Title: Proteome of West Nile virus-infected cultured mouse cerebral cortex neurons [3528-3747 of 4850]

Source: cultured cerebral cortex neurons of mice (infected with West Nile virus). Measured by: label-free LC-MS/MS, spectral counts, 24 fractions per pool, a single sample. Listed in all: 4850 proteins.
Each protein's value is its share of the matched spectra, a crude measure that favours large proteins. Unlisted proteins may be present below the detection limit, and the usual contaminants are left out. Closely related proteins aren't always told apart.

Fas apoptotic inhibitory molecule 1 (Faim): 45 ppm; Dolichol-phosphate mannosyltransferase subunit 1 (Dpm1): 45 ppm; Ras-specific guanine nucleotide-releasing factor RalGPS1 (Ralgps1): 45 ppm; Lysosome-associated membrane glycoprotein 2 (Lamp2): 45 ppm; Sec1 family domain-containing protein 2 (Scfd2): 45 ppm; Translation initiation factor eIF2 assembly protein (Cdc123): 45 ppm; Protein FRG1 (Frg1): 45 ppm; ADP-ribosylation factor 6 (Arf6): 45 ppm; Solute carrier family 12 member 9 (Slc12a9): 45 ppm; Dystrobrevin alpha (Dtna): 45 ppm; Ras-related protein Rab-39B (Rab39b): 45 ppm; Transcriptional repressor NF-X1 (Nfx1): 45 ppm; Mitochondrial adenyl nucleotide antiporter SLC25A23 (Slc25a23): 45 ppm; Cyclin-dependent kinase 2-associated protein 1 (Cdk2ap1): 45 ppm; Mitochondrial carnitine/acylcarnitine carrier protein (Slc25a20): 45 ppm; Prenylcysteine oxidase 1-like (Pcyox1l): 45 ppm; Splicing regulator SDE2 (Sde2): 45 ppm; Purine nucleoside phosphorylase (Pnp): 45 ppm; Cysteine and glycine-rich protein 1 (Csrp1): 45 ppm; Protein odr-4 homolog (Odr4): 45 ppm; Ubiquitin-like FUBI-ribosomal protein eS30 fusion protein (Fau): 45 ppm; Protein IMPACT (Impact): 45 ppm.
Programmed cell death protein 10 (Pdcd10): 45 ppm; Serine/threonine-protein kinase 25 (Stk25): 45 ppm; Band 4.1-like protein 5 (Epb41l5): 45 ppm; Sine oculis-binding protein homolog (Sobp): 45 ppm; H/ACA ribonucleoprotein complex subunit 3 (Nop10): 45 ppm; Nucleolar complex protein 4 homolog (Noc4l): 45 ppm; Integrator complex subunit 6 (Ints6): 45 ppm; Intraflagellar transport protein 122 homolog (Ift122): 45 ppm; Syntaxin-binding protein 5 (Stxbp5): 45 ppm; HCLS1-associated protein X-1 (Hax1): 45 ppm; Retinoid-inducible serine carboxypeptidase (Scpep1): 45 ppm; Large ribosomal subunit protein mL62 (Mrpl58): 45 ppm; Trafficking protein particle complex subunit 4 (Trappc4): 45 ppm; Tetratricopeptide repeat protein 19, mitochondrial (Ttc19): 45 ppm; Syntabulin (Sybu): 45 ppm; MAX gene-associated protein (Mga): 45 ppm; Toll-interacting protein (Tollip): 45 ppm; Thymidylate synthase (Tyms): 45 ppm; Disintegrin and metalloproteinase domain-containing protein 10 (Adam10): 45 ppm; Large ribosomal subunit protein uL22m (Mrpl22): 45 ppm; Electroneutral sodium bicarbonate exchanger 1 (Slc4a8): 45 ppm; Phosphatidylinositol 5-phosphate 4-kinase type-2 alpha (Pip4k2a): 41 ppm.
Protein RER1 (Rer1): 41 ppm; Exosome complex component RRP46 (Exosc5): 41 ppm; Calretinin (Calb2): 41 ppm; Methylmalonic aciduria type A homolog, mitochondrial (Mmaa): 41 ppm; Prostaglandin reductase 2 (Ptgr2): 41 ppm; Zinc finger protein 608 (Znf608): 41 ppm; Mitochondrial import inner membrane translocase subunit Tim9 (Timm9): 41 ppm; Peptide-N(4)-(N-acetyl-beta-glucosaminyl)asparagine amidase (Ngly1): 41 ppm; Beta-citrylglutamate synthase B (Rimklb): 41 ppm; Tropomodulin-3 (Tmod3): 41 ppm; Condensin-2 complex subunit D3 (Ncapd3): 41 ppm; Amyloid beta precursor protein binding family B member 1 (Apbb1): 41 ppm; Transmembrane protein 87A (Tmem87a): 41 ppm; Renin receptor (Atp6ap2): 41 ppm; Mitogen-activated protein kinase kinase kinase 4 (Map3k4): 41 ppm; Trafficking protein particle complex subunit 14 (Trappc14): 41 ppm; Dehydrogenase/reductase SDR family member 7B (Dhrs7b): 41 ppm; E3 SUMO-protein ligase PIAS4 (Pias4): 41 ppm; Leucine-rich repeat-containing protein 4B (Lrrc4b): 41 ppm; Bifunctional arginine demethylase and lysyl-hydroxylase JMJD6 (Jmjd6): 41 ppm; Protein rogdi homolog (Rogdi): 41 ppm; U2 small nuclear ribonucleoprotein B'' (Snrpb2): 41 ppm.
Zinc finger protein 428 (Znf428): 41 ppm; Serine/threonine-protein kinase PAK 4 (Pak4): 41 ppm; Hyccin (Hycc1): 41 ppm; TBC1 domain family member 12 (Tbc1d12): 41 ppm; Leukocyte receptor cluster member 8 homolog (Leng8): 41 ppm; Ras-related protein Rab-30 (Rab30): 41 ppm; BRISC and BRCA1-A complex member 1 (Babam1): 41 ppm; Ganglioside-induced differentiation-associated protein 2 (Gdap2): 41 ppm; Lymphokine-activated killer T-cell-originated protein kinase (Pbk): 41 ppm; Palmitoyltransferase ZDHHC17 (Zdhhc17): 41 ppm; TBC1 domain family member 10A (Tbc1d10a): 41 ppm; IQ motif and SEC7 domain-containing protein 2 (Iqsec2): 41 ppm; GDP-fucose protein O-fucosyltransferase 2 (Pofut2): 41 ppm; Protein disulfide isomerase Creld2 (Creld2): 41 ppm; Large ribosomal subunit protein uL2m (Mrpl2): 41 ppm; ADP-ribosylation factor-like protein 6 (Arl6): 41 ppm; Surfeit locus protein 6 (Surf6): 41 ppm; UPF0606 protein KIAA1549 (Kiaa1549): 41 ppm; Nucleus accumbens-associated protein 1 (Nacc1): 41 ppm; Plastin-2 (Lcp1): 41 ppm; Zinc finger protein 281 (Znf281): 41 ppm; Arginine/serine-rich protein PNISR (Pnisr): 41 ppm.
Ribonuclease H2 subunit B (Rnaseh2b): 41 ppm; Protein OSCP1 (Oscp1): 41 ppm; [Pyruvate dehydrogenase (acetyl-transferring)] kinase isozyme 3, mitochondrial (Pdk3): 41 ppm; IQ motif and SEC7 domain-containing protein 3 (Iqsec3): 41 ppm; Ubiquitin-associated domain-containing protein 1 (Ubac1): 41 ppm; Stathmin-3 (Stmn3): 41 ppm; IgLON family member 5 (Iglon5): 41 ppm; Alpha-(1,6)-fucosyltransferase (Fut8): 41 ppm; Sorting nexin-29 (Snx29): 41 ppm; BRCA2-interacting transcriptional repressor EMSY (Emsy): 41 ppm; Probable JmjC domain-containing histone demethylation protein 2C (Jmjd1c): 41 ppm; Probable proline--tRNA ligase, mitochondrial (Pars2): 41 ppm; Single-strand selective monofunctional uracil DNA glycosylase (Smug1): 41 ppm; Myosin-11 (Myh11): 41 ppm; Importin-8 (Ipo8): 41 ppm; Pre-mRNA-splicing factor ISY1 homolog (Isy1): 41 ppm; RNA polymerase II-associated protein 1 (Rpap1): 41 ppm; Nucleolar protein 10 (Nol10): 41 ppm; Integrin alpha-V (Itgav): 41 ppm; Cystatin-B (Cstb): 41 ppm; Nucleotidyltransferase MB21D2 (Mb21d2): 41 ppm; MICAL-like protein 1 (Micall1): 41 ppm.
Mitochondrial Rho GTPase 2 (Rhot2): 41 ppm; Tetratricopeptide repeat protein 9C (Ttc9c): 41 ppm; Voltage-dependent L-type calcium channel subunit beta-3 (Cacnb3): 41 ppm; Calcium uptake protein 1, mitochondrial (Micu1): 41 ppm; [F-actin]-monooxygenase MICAL1 (Mical1): 41 ppm; tRNA-queuosine alpha-mannosyltransferase (Gtdc1): 41 ppm; E3 ubiquitin-protein ligase ZNF598 (Znf598): 41 ppm; NADH dehydrogenase [ubiquinone] 1 alpha subcomplex subunit 3 (Ndufa3): 41 ppm; Heat shock factor-binding protein 1 (Hsbp1): 41 ppm; Desmoplakin (Dsp): 41 ppm; Cadherin EGF LAG seven-pass G-type receptor 2 (Celsr2): 41 ppm; V-type proton ATPase subunit G 2 (Atp6v1g2): 41 ppm; Ankyrin repeat and sterile alpha motif domain-containing protein 1B (Anks1b): 41 ppm; AT-rich interactive domain-containing protein 4B (Arid4b): 41 ppm; [Pyruvate dehydrogenase (acetyl-transferring)] kinase isozyme 1, mitochondrial (Pdk1): 41 ppm; N-acetylglucosamine-6-phosphate deacetylase (Amdhd2): 41 ppm; Kelch-like protein 7 (Klhl7): 41 ppm; Translation initiation factor IF-2, mitochondrial (Mtif2): 41 ppm; Epoxide hydrolase 1 (Ephx1): 41 ppm; GATOR2 complex protein WDR59 (Wdr59): 41 ppm; Protein KTI12 homolog (Kti12): 41 ppm; Putative adenosylhomocysteinase 3 (Ahcyl2): 41 ppm.
ATP-dependent RNA helicase DDX51 (Ddx51): 41 ppm; Alsin (Als2): 41 ppm; Exosome complex component RRP41 (Exosc4): 41 ppm; Histone-lysine N-methyltransferase EZH2 (Ezh2): 41 ppm; Coilin (Coil): 41 ppm; Constitutive coactivator of peroxisome proliferator-activated receptor gamma (Fam120b): 41 ppm; Large ribosomal subunit protein mL38 (Mrpl38): 41 ppm; 2',3'-cyclic-nucleotide 3'-phosphodiesterase (Cnp): 41 ppm; Vacuolar-sorting protein SNF8 (Snf8): 41 ppm; Roquin-2 (Rc3h2): 41 ppm; DCN1-like protein 1 (Dcun1d1): 41 ppm; Uncharacterized protein C19orf47 homolog (Q8R3Y5): 41 ppm; Leucine-rich repeat and WD repeat-containing protein 1 (LRWD1): 41 ppm; VPS10 domain-containing receptor SorCS2 (Sorcs2): 41 ppm; Casein kinase I isoform gamma-3 (Csnk1g3): 41 ppm; Translation initiation factor eIF2B subunit alpha (Eif2b1): 41 ppm; DnaJ homolog subfamily B member 12 (Dnajb12): 41 ppm; Cell cycle control protein 50A (Tmem30a): 41 ppm; HCLS1-binding protein 3 (Hs1bp3): 41 ppm; T-cell immunomodulatory protein (Itfg1): 41 ppm; Glucocorticoid modulatory element-binding protein 2 (Gmeb2): 41 ppm; Protein FAM91A1 (Fam91a1): 41 ppm.
HEAT repeat-containing protein 3 (Heatr3): 41 ppm; Oxygen-dependent coproporphyrinogen-III oxidase, mitochondrial (Cpox): 41 ppm; WW domain-containing adapter protein with coiled-coil (Wac): 41 ppm; NAD(P)H oxidoreductase RTN4IP1, mitochondrial (Rtn4ip1): 41 ppm; Capping protein, Arp2/3 and myosin-I linker protein 3 (Carmil3): 41 ppm; Poly(A) RNA polymerase, mitochondrial (Mtpap): 41 ppm; Ras-related protein Rap-2b (Rap2b): 41 ppm; Mitochondrial chaperone BCS1 (Bcs1l): 41 ppm; Ras-related protein Rab-24 (Rab24): 41 ppm; Islet cell autoantigen 1 (Ica1): 41 ppm; Mediator of RNA polymerase II transcription subunit 11 (Med11): 41 ppm; Cytoplasmic tRNA 2-thiolation protein 2 (Ctu2): 41 ppm; 5'-AMP-activated protein kinase catalytic subunit alpha-2 (Prkaa2): 41 ppm; WD repeat domain phosphoinositide-interacting protein 3 (Wdr45b): 41 ppm; Ribonucleoside-diphosphate reductase subunit M2 (Rrm2): 41 ppm; EEF1A lysine methyltransferase 1 (Eef1akmt1): 41 ppm; Tau-tubulin kinase 1 (Ttbk1): 41 ppm; Angiomotin-like protein 2 (Amotl2): 41 ppm; Large ribosomal subunit protein mL45 (Mrpl45): 41 ppm; BET1-like protein (Bet1l): 41 ppm; 1,5-anhydro-D-fructose reductase (Akr1e2): 41 ppm; U5 small nuclear ribonucleoprotein TSSC4 (Tssc4): 41 ppm.
GEM-interacting protein (Gmip): 41 ppm; M-phase phosphoprotein 8 (Mphosph8): 41 ppm; Protein FAM162A (Fam162a): 41 ppm; Zinc finger protein 24 (Znf24): 41 ppm; Cytoplasmic tRNA 2-thiolation protein 1 (Ctu1): 41 ppm; Adenylyltransferase and sulfurtransferase MOCS3 (Mocs3): 41 ppm; Zinc finger protein 629 (Znf629): 41 ppm; Regulator of G-protein signaling 6 (Rgs6): 41 ppm; Tubulin polyglutamylase complex subunit 1 (Tpgs1): 41 ppm; Mitogen-activated protein kinase 14 (Mapk14): 41 ppm; Glial fibrillary acidic protein (Gfap): 41 ppm; StAR-related lipid transfer protein 7, mitochondrial (Stard7): 41 ppm; Bridge-like lipid transfer protein family member 3B (Bltp3b): 41 ppm; Coiled-coil domain-containing protein 25 (Ccdc25): 41 ppm; Large ribosomal subunit protein mL49 (Mrpl49): 41 ppm; Mortality factor 4-like protein 2 (Morf4l2): 41 ppm; Histone deacetylase 4 (Hdac4): 41 ppm; DNA repair endonuclease XPF (Ercc4): 41 ppm; Kelch-like protein 11 (Klhl11): 37 ppm; LIM and senescent cell antigen-like-containing domain protein 1 (Lims1): 37 ppm; PHD finger-like domain-containing protein 5A (Phf5a): 37 ppm; Protein S100-A9 (S100a9): 37 ppm.
Podocalyxin-like protein 2 (Podxl2): 37 ppm; Glucocorticoid modulatory element-binding protein 1 (Gmeb1): 37 ppm; Probable ATP-dependent RNA helicase DDX10 (Ddx10): 37 ppm; Ribosomal protein S6 kinase alpha-1 (Rps6ka1): 37 ppm; BCAS3 microtubule associated cell migration factor (Bcas3): 37 ppm; Testis-specific Y-encoded-like protein 4 (Tspyl4): 37 ppm; Splicing factor C9orf78 homolog (Q3TQI7): 37 ppm; Iron-sulfur cluster assembly 1 homolog, mitochondrial (Isca1): 37 ppm; GTP-binding protein Di-Ras2 (Diras2): 37 ppm; Zinc finger protein 787 (Znf787): 37 ppm; Phosphorylated adapter RNA export protein (Phax): 37 ppm; Deoxyribonuclease TATDN1 (Tatdn1): 37 ppm; Recombining binding protein suppressor of hairless (Rbpj): 37 ppm; Kinesin-like protein KIFC1 (Kifc1): 37 ppm; Exosome complex component RRP40 (Exosc3): 37 ppm; Target of rapamycin complex subunit LST8 (Mlst8): 37 ppm; Cell division cycle protein 27 homolog (Cdc27): 37 ppm; Alpha-ketoglutarate dehydrogenase component 4 (Kgd4): 37 ppm; Large ribosomal subunit protein bL17m (Mrpl17): 37 ppm; Presenilin-1 (Psen1): 37 ppm; AP-4 complex subunit epsilon-1 (Ap4e1): 37 ppm; Insulin-like growth factor 1 receptor (Igf1r): 37 ppm.